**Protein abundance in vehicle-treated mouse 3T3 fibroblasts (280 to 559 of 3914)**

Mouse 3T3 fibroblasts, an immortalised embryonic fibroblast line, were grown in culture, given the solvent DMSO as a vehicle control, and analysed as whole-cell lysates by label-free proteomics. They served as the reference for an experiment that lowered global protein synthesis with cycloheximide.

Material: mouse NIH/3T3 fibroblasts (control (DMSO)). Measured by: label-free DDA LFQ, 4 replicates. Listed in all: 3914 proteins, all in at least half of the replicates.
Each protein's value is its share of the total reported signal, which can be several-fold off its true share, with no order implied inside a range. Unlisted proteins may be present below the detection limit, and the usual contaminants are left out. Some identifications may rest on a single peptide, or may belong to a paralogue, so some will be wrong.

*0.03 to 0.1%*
Abce1 [P61222]
Acadvl [P50544]
Acat1 [Q8QZT1]
Acly [Q91V92]
Acot7 [Q91V12]
Acot9/Acot10 [Q9R0X4]
Actr2 [P61161]
Ahsa1 [Q8BK64]
Akr1a1 [Q9JII6]
Aldh2/Aldh1a2/Aldh1a1/… [P47738]
Alyref/Alyref2 [O08583]
Anp32b [Q9EST5]
Anp32e [P97822]
Ap2a2 [P17427]
Arf1/Arf3 [P84078]
Arpc1b [Q9WV32]
Arpc2 [Q9CVB6]
Asns [Q61024]
Atp5f1c [Q91VR2]
Atp5pd [Q9DCX2]
Atp5po [Q9DB20]
Atxn10 [P28658]
Banf1 [O54962]
Basp1 [Q91XV3]
Bcat1 [P24288]
Blvrb [Q923D2]
Btf3 [Q64152]
Bzw1 [Q9CQC6]
C1qbp [O35658]
Cacybp [Q9CXW3]
Caprin1 [Q60865]
Capzb [P47757]
Cav1/Cav3 [P49817]
Cbx3 [P23198]
Cdc42/Rhoj/Rhoq [P60766]
Cdk1 [P11440]
Clic4 [Q9QYB1]
Cnn3/Cnn1 [Q9DAW9]
Col1a1 [P11087]
Copb2 [O55029]
Copg1 [Q9QZE5]
Coro1c/Coro6 [Q9WUM4]
Csde1 [Q91W50]
Cse1l [Q9ERK4]
Ctnna1/Ctnna3 [P26231]
Ctps1 [P70698]
Ctsd [P18242]
Cttn [Q60598]
Dars1 [Q922B2]
Ddost [O54734]
Ddx1 [Q91VR5]
Ddx17 [Q501J6]
Ddx3x/D1Pas1/Ddx4 [Q62167]
Dlat [Q8BMF4]
Dld [O08749]
Dnaja2 [Q9QYJ0]
Dnm1l [Q8K1M6]
Eif1/Eif1b [P48024]
Eif1ax [Q8BMJ3]
Eif2s1 [Q6ZWX6]
Eif2s3x/Eif2s3y [Q9Z0N1]
Eif3c [Q8R1B4]
Eif3d [O70194]
Eif3e [P60229]
Eif3g [Q9Z1D1]
Eif3i [Q9QZD9]
Eif3l [Q8QZY1]
Eif3m [Q99JX4]
Eif4b [Q8BGD9]
Eif4g1 [Q6NZJ6]
Elavl1 [P70372]
Etfa [Q99LC5]
Farsb [Q9WUA2]
Fdps [Q920E5]
Fh [P97807]
Fscn1 [Q61553]
Fubp1 [Q91WJ8]
G3bp1 [P97855]
Gars1 [Q9CZD3]
Gart [Q64737]
Gcn1 [E9PVA8]
Glg1 [Q61543]
Glrx3 [Q9CQM9]
Gmps [Q3THK7]
Gnb2 [P62880]
Gpd2 [Q64521]
Gspt1/Gspt2/Rnasel [Q8R050]
Gsto1/Gsto2 [O09131]
H1-3 [P43277]
H1-5 [P43276]
Hint1 [P70349]
Hk1 [P17710]
Hmgb1 [P63158]
Hnrnpc/Ralyl [Q9Z204]
Hnrnpd [Q60668]
Hnrnpr [Q8VHM5]
Hspa4l [P48722]
Hyou1 [Q9JKR6]
Iars1 [Q8BU30]
Idh1 [O88844]
Igf2bp1 [O88477]
Immt [Q8CAQ8]
Impdh2 [P24547]
Ipo9 [Q91YE6]
Itgb1 [P09055]
Kars1 [Q99MN1]
Khsrp [Q3U0V1]
Kif5b/Kif5c/Kif5a [Q61768]
Kpna2 [P52293]
Lap3 [Q9CPY7]
Lars1 [Q8BMJ2]
Lmnb1 [P14733]
Lrp1 [Q91ZX7]
Lrpprc [Q6PB66]
Map1b [P14873]
Mapk1/Mapk4/Mapk6 [P63085]
Mapre1 [Q61166]
Mcm2 [P97310]
Mcm3 [P25206]
Mcm5 [P49718]
Mcm6/Arhgef18 [P97311]
Mcm7 [Q61881]
Mdh1 [P14152]
Mrpl13 [Q9D1P0]
Mtco2 [P00405]
Mthfd1 [Q922D8]
Mthfd1l [Q3V3R1]
Mvp [Q9EQK5]
Myh10 [Q61879]
Myo1c [Q9WTI7]
Naca [Q60817]
Nars1 [Q8BP47]
Nasp [Q99MD9]
Niban2 [Q8R1F1]
Nme1 [P15532]
Nmt1 [O70310]
Nono [Q99K48]
Nop56 [Q9D6Z1]
Nsfl1c [Q9CZ44]
Nsun2 [Q1HFZ0]
Nudc [O35685]
Nup85 [Q8R480]
Oat [P29758]
Ogdh [Q60597]
Ola1 [Q9CZ30]
Oxct1 [Q9D0K2]
P4ha1 [Q60715]
Pacsin2 [Q9WVE8]
Paics [Q9DCL9]
Pdcd6ip [Q9WU78]
Pdia4 [P08003]
Pdlim1 [O70400]
Phb2 [O35129]
Plin3 [Q9DBG5]
Ppib [P24369]
Ppid [Q9CR16]
Ppp1cc [P63087]
Prdx2 [Q61171]
Prdx3 [P20108]
Prpf19 [Q99KP6]
Psap [Q61207]
Psma1 [Q9R1P4]
Psma2 [P49722]
Psma3 [O70435]
Psma4 [Q9R1P0]
Psma6 [Q9QUM9]
Psma7/Psma8 [Q9Z2U0]
Psmb1 [O09061]
Psmb3 [Q9R1P1]
Psmb5 [O55234]
Psmc1 [P62192]
Psmc2 [P46471]
Psmc3 [O88685]
Psmc4 [P54775]
Psmc5 [P62196]
Psmc6 [P62334]
Psmd1 [Q3TXS7]
Psmd13 [Q9WVJ2]
Psmd2 [Q8VDM4]
Psmd3 [P14685]
Psmd6 [Q99JI4]
Ptma [P26350]
Rab1b [Q9D1G1]
Rab2a [P53994]
Rac1/Rac2/Rac3 [P63001]
Rad23b [P54728]
Rangap1 [P46061]
Rhoa [Q9QUI0]
Rpl10/Rpl10l [Q6ZWV3]
Rpl13a [P19253]
Rpl14 [Q9CR57]
Rpl15 [Q9CZM2]
Rpl18a [P62717]
Rpl19 [P84099]
Rpl21 [O09167]
Rpl23a [P62751]
Rpl24 [Q8BP67]
Rpl26 [P61255]
Rpl27a [P14115]
Rpl34 [Q9D1R9]
Rpl35 [Q6ZWV7]
Rpl35a [O55142]
Rpl8 [P62918]
Rps15 [P62843]
Rps21 [Q9CQR2]
Rps24 [P62849]
Rps26 [P62855]
Rps27l [Q6ZWY3]
Rps28 [P62858]
Rtcb [Q99LF4]
Rtn3 [Q9ES97]
Rtn4 [Q99P72]
Ruvbl1 [P60122]
Sars1 [P26638]
Scrib/Lrrc1 [Q80U72]
Sdha [Q8K2B3]
Sec31a [Q3UPL0]
Septin7/Septin4/Septin14 [O55131]
Septin9/Ltv1 [Q80UG5]
Sf3b1 [Q99NB9]
Sf3b3 [Q921M3]
Slc25a5 [P51881]
Snrnp200 [Q6P4T2]
Sparc [P07214]
Sri [Q6P069]
Srm [Q64674]
Srsf1 [Q6PDM2]
Ssb [P32067]
Stam2 [O88811]
Steap3 [Q8CI59]
Strap [Q9Z1Z2]
Sumo2/Sumo3 [P61957]
Tardbp [Q921F2]
Tars1 [Q9D0R2]
Tbc1d15 [Q9CXF4]
Tmed10 [Q9D1D4]
Tmem43 [Q9DBS1]
Tmpo [Q61033]
Tnpo1 [Q8BFY9]
Top2a [Q01320]
Tpp2 [Q64514]
Tpt1 [P63028]
Trap1 [Q9CQN1]
Trim28 [Q62318]
Tubb2a [Q7TMM9]
Tubb6/Tubb1 [Q922F4]
Tufm [Q8BFR5]
U2af2 [P26369]
Uap1l1 [Q3TW96]
Ube2v2 [Q9D2M8]
Umps [P13439]
Uqcrc1 [Q9CZ13]
Uqcrc2 [Q9DB77]
Usp5 [P56399]
Vdac2 [Q60930]
Vps35 [Q9EQH3]
Xpo1 [Q6P5F9]
Yars1 [Q91WQ3]
Ybx1/Ybx2 [P62960]
Ywhah [P68510]

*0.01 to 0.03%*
Acaca [Q5SWU9]
Capn2 [O08529]
Chd4/Chd5 [Q6PDQ2]
Col1a2 [Q01149]
Dhx15 [O35286]
Eif6 [O55135]
Fkbp3 [Q62446]
Grpel1 [Q99LP6]
Hars1 [Q61035]
Ide [Q9JHR7]
Numa1 [E9Q7G0]
Prkcsh [O08795]
Prmt1 [Q9JIF0]
Rab11b/Rab11a [P46638]
Rap1b [Q99JI6]
Rpl38 [Q9JJI8]
Srsf2 [Q62093]
Srsf3 [P84104]
Tpd52l2 [Q9CYZ2]
Upf1 [Q9EPU0]